Title: DIMT1 – rRNA adenine N(6)-methyltransferase, Gallus gallus [E1C0U9]

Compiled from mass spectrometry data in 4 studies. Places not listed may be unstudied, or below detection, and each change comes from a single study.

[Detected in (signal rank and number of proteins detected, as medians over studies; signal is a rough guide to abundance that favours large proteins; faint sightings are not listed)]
- midbrain — rank 2500 of 5800 (1 study)
- chondrogenic micromass culture — rank 3100 of 5900 (1 study)
- DT40 cells — rank 4200 of 6100 (1 study)

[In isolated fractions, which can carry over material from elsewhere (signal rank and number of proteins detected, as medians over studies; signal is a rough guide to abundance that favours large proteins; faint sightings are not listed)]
- DT40 cells, chromatin — rank 920 of 4200 (1 study)

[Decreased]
- chondrogenic micromass cultures from chicken embryonic limb bud chondroprogenitor cells; day 15 vs day 1 of chondrogenic culture: 2.6-fold (n=3)
- chondrogenic micromass cultures from chicken embryonic limb bud chondroprogenitor cells; day 6 vs day 1 of chondrogenic culture: 1.8-fold (n=3)